# Dmel\CG14721 – Thiamine diphosphokinase, Drosophila melanogaster [Q8T4A5]

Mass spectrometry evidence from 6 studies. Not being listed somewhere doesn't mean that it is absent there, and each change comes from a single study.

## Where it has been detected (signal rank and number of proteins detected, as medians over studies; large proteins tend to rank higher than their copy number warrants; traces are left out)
• prepupa; no. 1600 of 6900 (1 study)
• testis; no. 2500 of 5700 (1 study)
• head; no. 3500 of 5800 (2 studies)

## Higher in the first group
• dissected guts of adult male Drosophila melanogaster | P. entomophila infection (6 h) vs uninfected | 1.6x (n=5)
• dissected guts of adult male Drosophila melanogaster | P. entomophila infection (16 h) vs uninfected | 1.9x (n=5)
• dissected guts of adult female Drosophila melanogaster | P. entomophila infection (16 h) vs uninfected | quantified only in female 16 h infected (n=5)

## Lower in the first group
• fat body of third instar Drosophila melanogaster larvae | POLγ exonuclease-deficient mtDNA mutator vs tamas wild-type control | 1.6x (n=4)
• whole third instar Drosophila melanogaster larvae | POLγ exonuclease-deficient mtDNA mutator vs tamas wild-type control | 1.9x (n=4)